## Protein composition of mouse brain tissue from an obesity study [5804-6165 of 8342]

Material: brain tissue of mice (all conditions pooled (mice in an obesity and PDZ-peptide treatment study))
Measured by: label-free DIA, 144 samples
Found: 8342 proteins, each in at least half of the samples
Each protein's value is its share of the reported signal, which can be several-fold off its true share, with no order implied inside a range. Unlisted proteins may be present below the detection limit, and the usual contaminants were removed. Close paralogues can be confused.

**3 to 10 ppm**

| Symbol | Description |
| --- | --- |
| Abca9 | ATP-binding cassette sub-family A member 9 |
| Abi3 | ABI gene family member 3 |
| Adgrb2 | Adhesion G protein-coupled receptor B2 |
| Adgrl2 | Adhesion G protein-coupled receptor L2 |
| Ag2 | Uncharacterized protein C11orf96 homolog |
| Ahdc1 | Transcription factor Gibbin |
| Akap8l | A-kinase anchor protein 8-like |
| Akap9 | A kinase anchor protein 9 |
| Akr1c6 | Estradiol 17 beta-dehydrogenase 5 |
| Aldh1l2 | Mitochondrial 10-formyltetrahydrofolate dehydrogenase |
| Alg8 | Dolichyl pyrophosphate Glc1Man9GlcNAc2 alpha-1,3-glucosyltransferase |
| Ambp | Protein AMBP |
| Anapc13 | Anaphase-promoting complex subunit 13 |
| Anapc7 | Anaphase-promoting complex subunit 7 |
| Angel2 | Protein angel homolog 2 |
| Ankle2 | Ankyrin repeat and LEM domain-containing protein 2 |
| Ankrd17 | Ankyrin repeat domain-containing protein 17 |
| Ankrd50 | Ankyrin repeat domain 50 |
| Ano3 | Anoctamin-3 |
| Apc | Adenomatous polyposis coli protein |
| Apoh | Beta-2-glycoprotein 1 |
| Arhgap6 | Rho GTPase-activating protein 6 |
| Arl6ip4 | ADP-ribosylation factor-like protein 6-interacting protein 4 |
| Atg2a | Autophagy-related protein 2 homolog A |
| Atg4c | Cysteine protease ATG4C |
| Azgp1 | Zinc-alpha-2-glycoprotein |
| Azi2 | 5-azacytidine-induced protein 2 |
| B3galt6 | Beta-1,3-galactosyltransferase 6 |
| Bbs2 | BBSome complex member BBS2 |
| Bbs5 | BBSome complex member BBS5 |
| Bdnf | Brain-derived neurotrophic factor |
| Bet1 | BET1 homolog |
| Birc2 | Baculoviral IAP repeat-containing protein 2 |
| Bltp1 | Bridge-like lipid transfer protein family member 1 |
| Bltp2 | Bridge-like lipid transfer protein family member 2 |
| Brap | BRCA1-associated protein |
| Brwd1 | Bromodomain and WD repeat-containing protein 1 |
| Bud31 | Protein BUD31 homolog |
| C2cd2 | C2 domain-containing protein 2 |
| C4b | Complement C4-B |
| Cables2 | CDK5 and ABL1 enzyme substrate 2 |
| Cacng3 | Voltage-dependent calcium channel gamma-3 subunit |
| Cacng4 | Voltage-dependent calcium channel gamma-4 subunit |
| Caskin2 | Caskin-2 |
| Cbx7 | Chromobox 7 |
| Ccdc134 | Coiled-coil domain-containing protein 134 |
| Ccdc28a | Coiled-coil domain containing 28A |
| Ccdc88c | Protein Daple |
| Ccdc97 | Coiled-coil domain-containing protein 97 |
| Cd36 | Platelet glycoprotein 4 |
| Cd68 | Macrosialin |
| Cdh6 | Cadherin-6 |
| Cdh9 | Cadherin-9 |
| Cer1 | Cerberus |
| Cers6 | Ceramide synthase 6 |
| Cfap300 | Cilia- and flagella-associated protein 300 |
| Chml | Rab proteins geranylgeranyltransferase component A 2 |
| Chrm2 | Muscarinic acetylcholine receptor M2 |
| Cisd3 | CDGSH iron-sulfur domain-containing protein 3, mitochondrial |
| Cnot11 | CCR4-NOT transcription complex subunit 11 |
| Cnot4 | CCR4-NOT transcription complex subunit 4 |
| Cntn3 | Contactin-3 |
| COA4 | Cytochrome c oxidase assembly factor 4 homolog, mitochondrial |
| Coil | Coilin |
| Cox19 | Cytochrome c oxidase assembly protein COX19 |
| Cplx3 | Complexin-3 |
| Cpn2 | Carboxypeptidase N subunit 2 |
| Crebbp | Histone lysine acetyltransferase CREBBP |
| Creg2 | Protein CREG2 |
| Crlf3 | Cytokine receptor-like factor 3 |
| Crybb1 | Beta-crystallin B1 |
| Cstf1 | Cleavage stimulation factor subunit 1 |
| Cstf2t | Cleavage stimulation factor subunit 2 tau variant |
| Ctr9 | RNA polymerase-associated protein CTR9 homolog |
| Ctu1 | Cytoplasmic tRNA 2-thiolation protein 1 |
| Cuedc1 | CUE domain-containing protein 1 |
| Cyp20a1 | Cytochrome P450 20A1 |
| Dapk1 | Death-associated protein kinase 1 |
| Dcp2 | m7GpppN-mRNA hydrolase |
| Dcun1d5 | DCN1-like protein 5 |
| Ddx20 | Probable ATP-dependent RNA helicase DDX20 |
| Ddx50 | ATP-dependent RNA helicase DDX50 |
| Dffa | DNA fragmentation factor subunit alpha |
| Dgkd | Diacylglycerol kinase delta |
| Dhrs11 | Dehydrogenase/reductase SDR family member 11 |
| Dipk2a | Divergent protein kinase domain 2A |
| Dnajc12 | DnaJ homolog subfamily C member 12 |
| Dnajc4 | DnaJ homolog subfamily C member 4 |
| Dnmt1 | DNA (cytosine-5)-methyltransferase 1 |
| Dpf2 | Zinc finger protein ubi-d4 |
| Dusp22 | Dual specificity protein phosphatase 22 |
| Dut | Deoxyuridine 5'-triphosphate nucleotidohydrolase |
| Dvl1 | Segment polarity protein dishevelled homolog DVL-1 |
| Ears2 | Nondiscriminating glutamyl-tRNA synthetase EARS2, mitochondrial |
| Ednrb | Endothelin receptor type B |
| Eef1akmt2 | EEF1A lysine methyltransferase 2 |
| Ehd2 | EH domain-containing protein 2 |
| Emilin1 | EMILIN-1 |
| Ercc4 | DNA repair endonuclease XPF |
| Etfrf1 | Electron transfer flavoprotein regulatory factor 1 |
| Exd2 | Exonuclease 3'-5' domain-containing protein 2 |
| Exosc7 | Exosome complex exonuclease RRP42 |
| Fam114a1 | Protein Noxp20 |
| Fam184a | Family with sequence similarity 184, member A |
| Fam185a | Protein FAM185A |
| Fam32a | Protein FAM32A |
| Fat3 | Protocadherin Fat 3 |
| Fbxo30 | F-box only protein 30 |
| Fbxo42 | F-box only protein 42 |
| Fbxo45 | F-box/SPRY domain-containing protein 1 |
| Fkbp10 | Peptidyl-prolyl cis-trans isomerase FKBP10 |
| Flrt1 | Leucine-rich repeat transmembrane protein FLRT1 |
| Fmo5 | Flavin-containing monooxygenase 5 |
| Fndc10 | Fibronectin type III domain-containing protein 10 |
| Focad | Focadhesin |
| Foxp1 | Forkhead box protein P1 |
| Frmd5 | FERM domain-containing protein 5 |
| Fv1 | Friend virus susceptibility protein 1 |
| Fzd7 | Frizzled-7 |
| Gabpa | GA-binding protein alpha chain |
| Galm | Galactose mutarotase |
| Galt | Galactose-1-phosphate uridylyltransferase |
| Gan | Gigaxonin |
| Garem1 | GRB2-associated and regulator of MAPK protein |
| Gas2l1 | GAS2-like protein 1 |
| Gh1 | Somatotropin |
| Gkap1 | G kinase-anchoring protein 1 |
| Glra1 | Glycine receptor subunit alpha-1 |
| Gm19935 | Predicted gene, 19935 |
| Gm5114 | Predicted gene 5114 |
| Golga4 | Golgin subfamily A member 4 |
| Golph3l | Golgi phosphoprotein 3-like |
| Gosr2 | Golgi SNAP receptor complex member 2 |
| Gpatch1 | G patch domain-containing protein 1 |
| Gpr165 | G-protein coupled receptor 165 |
| Grin2c | Glutamate receptor ionotropic, NMDA 2C |
| Grn | Progranulin |
| Gsg1l | Germ cell-specific gene 1-like protein |
| Gstm2 | Glutathione S-transferase Mu 2 |
| Gstm6 | Glutathione S-transferase Mu 6 |
| Gtf2a2 | Transcription initiation factor IIA subunit 2 |
| Hdac4 | Histone deacetylase 4 |
| Hddc3 | Guanosine-3',5'-bis(diphosphate) 3'-pyrophosphohydrolase MESH1 |
| Heatr3 | HEAT repeat-containing protein 3 |
| Hivep2 | Transcription factor HIVEP2 |
| Hmgn3 | High mobility group nucleosome-binding domain-containing protein 3 |
| Hrh1 | Histamine H1 receptor |
| Hs6st1 | Heparan-sulfate 6-O-sulfotransferase 1 |
| Hsd17b7 | 3-keto-steroid reductase/17-beta-hydroxysteroid dehydrogenase 7 |
| Ier3ip1 | Immediate early response 3-interacting protein 1 |
| Ifit3 | Interferon-induced protein with tetratricopeptide repeats 3 |
| Ift56 | Intraflagellar transport protein 56 |
| Ino80 | Chromatin-remodeling ATPase INO80 |
| Ints3 | Integrator complex subunit 3 |
| Irf2bp2 | Interferon regulatory factor 2-binding protein 2 |
| Itga3 | Integrin alpha-3 |
| Kcnb2 | Potassium voltage-gated channel subfamily B member 2 |
| Kcnip1 | A-type potassium channel modulatory protein KCNIP1 |
| Kctd21 | BTB/POZ domain-containing protein KCTD21 |
| Kctd4 | BTB/POZ domain-containing protein KCTD4 |
| Kdm1a | Lysine-specific histone demethylase 1A |
| Keap1 | Kelch-like ECH-associated protein 1 |
| Khnyn | Protein KHNYN |
| Kif1b | Kinesin-like protein KIF1B |
| Kifc2 | Kinesin-like protein |
| Klhdc7a | Kelch domain-containing protein 7A |
| Lgmn | Legumain |
| Lonrf2 | LON peptidase N-terminal domain and ring finger 2 |
| Lpcat2 | Lysophosphatidylcholine acyltransferase 2 |
| Lpcat3 | Lysophospholipid acyltransferase 5 |
| Lrfn5 | Leucine-rich repeat and fibronectin type-III domain-containing protein 5 |
| Lrp11 | Low-density lipoprotein receptor-related protein 11 |
| Lrrc14 | Leucine-rich repeat-containing protein 14 |
| Luzp2 | Leucine zipper protein 2 |
| Mab21l1 | Putative nucleotidyltransferase MAB21L1 |
| Maco1 | Macoilin |
| Mafg | Transcription factor MafG |
| Mast4 | Microtubule-associated serine/threonine-protein kinase 4 |
| Mbnl1 | Muscleblind-like protein 1 |
| Mcur1 | Mitochondrial calcium uniporter regulator 1 |
| Mea1 | Male-enhanced antigen 1 |
| Med15 | Mediator of RNA polymerase II transcription subunit 15 |
| Mettl16 | RNA N(6)-adenosine-methyltransferase METTL16 |
| Mettl9 | Protein-L-histidine N-pros-methyltransferase |
| Mfap1a/Mfap1b | Microfibrillar-associated protein 1A |
| Mgst1 | Microsomal glutathione S-transferase 1 |
| Mme | Neprilysin |
| Mocs1 | Molybdenum cofactor biosynthesis protein 1 |
| Mon1b | Vacuolar fusion protein MON1 homolog B |
| Morf4l1 | Mortality factor 4-like protein 1 |
| Mpped2 | Metallophosphoesterase MPPED2 |
| Mrfap1 | MORF4 family-associated protein 1 |
| Mrpl48 | Large ribosomal subunit protein mL48 |
| Mrps18a | Large ribosomal subunit protein mL66 |
| Mtpap | Poly(A) RNA polymerase, mitochondrial |
| Myrip | Rab effector MyRIP |
| Nat2 | Arylamine N-acetyltransferase 2 |
| Nat8f1 | N-acetyltransferase 8F1 |
| Nelfa | Negative elongation factor A |
| Nfib | Nuclear factor 1 B-type |
| Nipbl | Nipped-B-like protein |
| Notch2 | Neurogenic locus notch homolog protein 2 |
| Npr2 | Atrial natriuretic peptide receptor 2 |
| Nr2c2 | Nuclear receptor subfamily 2, group C, member 2 |
| Nrg3 | Pro-neuregulin-3, membrane-bound isoform |
| Nrsn1 | Neurensin-1 |
| Nubp2 | Cytosolic Fe-S cluster assembly factor NUBP2 |
| Nufip2 | FMR1-interacting protein NUFIP2 |
| Oard1 | ADP-ribose glycohydrolase OARD1 |
| Oprm1 | Mu-type opioid receptor |
| Otud7b | OTU domain-containing protein 7B |
| Oxt | Oxytocin-neurophysin 1 |
| P2rx7 | P2X purinoceptor 7 |
| Parn | Poly(A)-specific ribonuclease PARN |
| Parvb | Beta-parvin |
| Patl1 | Protein PAT1 homolog 1 |
| Pcdhgb6 | Protocadherin gamma B6 |
| Pcnx4 | Pecanex-like protein 4 |
| Pde4dip | Myomegalin |
| Pdf | Peptide deformylase, mitochondrial |
| Pdgfa | Platelet-derived growth factor subunit A |
| Pdlim2 | PDZ and LIM domain protein 2 |
| Pdlim7 | PDZ and LIM domain protein 7 |
| Pelp1 | Proline-, glutamic acid- and leucine-rich protein 1 |
| Pex13 | Peroxisomal membrane protein PEX13 |
| Pex6 | Peroxisomal ATPase PEX6 |
| Pex7 | Peroxisomal targeting signal 2 receptor |
| Pgpep1 | Pyroglutamyl-peptidase 1 |
| Phka2 | Phosphorylase b kinase regulatory subunit alpha, liver isoform |
| Phyh | Phytanoyl-CoA dioxygenase, peroxisomal |
| Pias2 | E3 SUMO-protein ligase PIAS2 |
| Pigu | GPI-anchor transamidase component PIGU |
| Pik3ip1 | Phosphoinositide-3-kinase-interacting protein 1 |
| Pja2 | E3 ubiquitin-protein ligase Praja-2 |
| Pld2 | Phospholipase D2 |
| Plekha7 | Pleckstrin homology domain-containing family A member 7 |
| Plekhf1 | Pleckstrin homology domain-containing family F member 1 |
| Plpp1 | Phospholipid phosphatase 1 |
| Plpp7 | Inactive phospholipid phosphatase 7 |
| Pm20d1 | N-fatty-acyl-amino acid synthase/hydrolase PM20D1 |
| Pnisr | Arginine/serine-rich protein PNISR |
| Polr2j | DNA-directed RNA polymerase II subunit RPB11 |
| Polr3f | DNA-directed RNA polymerase III subunit RPC6 |
| Pon1 | Serum paraoxonase/arylesterase 1 |
| Ppdpf | Pancreatic progenitor cell differentiation and proliferation factor |
| Ppl | Periplakin |
| Ppp1r10 | Serine/threonine-protein phosphatase 1 regulatory subunit 10 |
| Prcp | Lysosomal Pro-X carboxypeptidase |
| Prkcz | Protein kinase C zeta type |
| Prpf38a | Pre-mRNA-splicing factor 38A |
| Psmb10 | Proteasome subunit beta type-10 |
| Ptpn2 | Tyrosine-protein phosphatase non-receptor type 2 |
| Ptpru | Receptor-type tyrosine-protein phosphatase U |
| Pus7 | Pseudouridylate synthase 7 homolog |
| Pwwp3b | PWWP domain-containing DNA repair factor 3B |
| Pxk | PX domain-containing protein kinase-like protein |
| Q9CWB7 | Glutaredoxin-like protein C5orf63 homolog |
| Qpctl | Glutaminyl-peptide cyclotransferase-like protein |
| Qrich1 | Glutamine-rich 1 |
| R3hdm2 | R3H domain-containing protein 2 |
| Rab11fip1 | Rab11 family-interacting protein 1 |
| Rabgap1l | Rab GTPase-activating protein 1-like |
| Raf1 | RAF proto-oncogene serine/threonine-protein kinase |
| Rbm15b | Putative RNA-binding protein 15B |
| Rbm27 | RNA-binding protein 27 |
| Rbms3 | RNA-binding motif, single-stranded-interacting protein 3 |
| Rell1 | RELT-like protein 1 |
| Reln | Reelin |
| Rfc2 | Replication factor C subunit 2 |
| Rgs12 | Regulator of G-protein signaling 12 |
| Rhpn2 | Rhophilin-2 |
| Rictor | Rapamycin-insensitive companion of mTOR |
| Rnf2 | E3 ubiquitin-protein ligase RING2 |
| Rnf20 | E3 ubiquitin-protein ligase BRE1A |
| Rpl37a | Large ribosomal subunit protein eL43 |
| Rprd2 | Regulation of nuclear pre-mRNA domain-containing protein 2 |
| Rps6ka4 | Ribosomal protein S6 kinase alpha-4 |
| Rrp12 | RRP12-like protein |
| Rrp9 | U3 small nucleolar RNA-interacting protein 2 |
| Rsbn1 | Lysine-specific demethylase 9 |
| Rtn4rl1 | Reticulon-4 receptor-like 1 |
| Samd4a | Protein Smaug homolog 1 |
| Samd4b | Sterile alpha motif domain containing 4B |
| Sap130 | Histone deacetylase complex subunit SAP130 |
| Scaf1 | Splicing factor, arginine/serine-rich 19 |
| Scd2 | Stearoyl-CoA desaturase 2 |
| Scgn | Secretagogin |
| Sdk2 | Protein sidekick-2 |
| Selenok | Selenoprotein K |
| Sema4f | Semaphorin-4F |
| Sez6 | Seizure protein 6 |
| Sfn | 14-3-3 protein sigma |
| Sfxn4 | Sideroflexin-4 |
| Sgsh | Heparan N-sulfatase |
| Sh3bp4 | SH3 domain-binding protein 4 |
| Shb | SH2 domain-containing adapter protein B |
| Slc17a8 | Vesicular glutamate transporter 3 |
| Slc25a15 | Mitochondrial ornithine transporter 1 |
| Slc26a6 | Solute carrier family 26 member 6 |
| Slc43a2 | Large neutral amino acids transporter small subunit 4 |
| Slc6a15 | Sodium-dependent neutral amino acid transporter B(0)AT2 |
| Slc6a3 | Sodium-dependent dopamine transporter |
| Slc7a3 | Cationic amino acid transporter 3 |
| Smad4 | Mothers against decapentaplegic homolog 4 |
| Smarcal1 | SWI/SNF-related matrix-associated actin-dependent regulator of chromatin subfamily A-like protein 1 |
| Smarcd3 | SWI/SNF-related matrix-associated actin-dependent regulator of chromatin subfamily D member 3 |
| Smc5 | Structural maintenance of chromosomes protein 5 |
| Smchd1 | Structural maintenance of chromosomes flexible hinge domain-containing protein 1 |
| Smg5 | Nonsense-mediated mRNA decay factor SMG5 |
| Smpdl3a | Cyclic GMP-AMP phosphodiesterase SMPDL3A |
| Smtn | Smoothelin |
| Snx21 | Sorting nexin-21 |
| Sowahc | Ankyrin repeat domain-containing protein SOWAHC |
| Spcs3 | Signal peptidase complex subunit 3 |
| Spry2 | Protein sprouty homolog 2 |
| Spryd3 | SPRY domain containing 3 |
| Srpk1 | SRSF protein kinase 1 |
| Ss18l1 | Calcium-responsive transactivator |
| Stat5b | Signal transducer and activator of transcription 5B |
| Stim2 | Stromal interaction molecule 2 |
| Stx3 | Syntaxin-3 |
| Tbc1d4 | TBC1 domain family member 4 |
| Tbl1xr1 | F-box-like/WD repeat-containing protein TBL1XR1 |
| Tceal1 | Transcription elongation factor A protein-like 1 |
| Terf2 | Telomeric repeat-binding factor 2 |
| Tfip11 | Tuftelin-interacting protein 11 |
| Tgfbi | Transforming growth factor-beta-induced protein ig-h3 |
| Tgfbrap1 | Transforming growth factor-beta receptor-associated protein 1 |
| Thoc6 | THO complex subunit 6 homolog |
| Tiam1 | T cell lymphoma invasion and metastasis 1 |
| Timp2 | Metalloproteinase inhibitor 2 |
| Tmem237 | Transmembrane protein 237 |
| Tmem9 | Proton-transporting V-type ATPase complex assembly regulator TMEM9 |
| Tmlhe | Trimethyllysine dioxygenase, mitochondrial |
| Trub1 | Pseudouridylate synthase TRUB1 |
| Tubgcp4 | Gamma-tubulin complex component 4 |
| Tubgcp6 | Gamma-tubulin complex component 6 |
| Txnrd3 | thioredoxin-disulfide reductase (NADPH) |
| Ube2g1 | Ubiquitin-conjugating enzyme E2 G1 |
| Ube2j2 | Ubiquitin-conjugating enzyme E2 J2 |
| Unc119b | Protein unc-119 homolog B |
| Unk | RING finger protein unkempt homolog |
| Usf1 | Upstream stimulatory factor 1 |
| Usp54 | Ubiquitin carboxyl-terminal hydrolase 54 |
| Vmp1 | Vacuole membrane protein 1 |
| Vps26c | Vacuolar protein sorting-associated protein 26C |
| Vps37b | Vacuolar protein sorting-associated protein 37B |
| Vstm2b | V-set and transmembrane domain-containing protein 2B |
| Washc3 | WASH complex subunit 3 |
| Wipi1 | WD repeat domain phosphoinositide-interacting protein 1 |
| Xkr7 | XK-related protein 7 |
| Xpnpep3 | Xaa-Pro aminopeptidase 3 |
| Xpo6 | Exportin-6 |
| Xpr1 | Solute carrier family 53 member 1 |
| Xrcc1 | DNA repair protein XRCC1 |
| Xrcc6 | X-ray repair cross-complementing protein 6 |
| Yipf3 | Protein YIPF3 |
| Ythdc1 | YTH domain-containing protein 1 |
| Ythdf1 | YTH domain-containing family protein 1 |
| Zcchc24 | Zinc finger CCHC domain-containing protein 24 |
| Znf385a | Zinc finger protein 385A |
| Zrsr2-ps1 | U2 small nuclear ribonucleoprotein auxiliary factor 35 kDa subunit-related protein 2-like |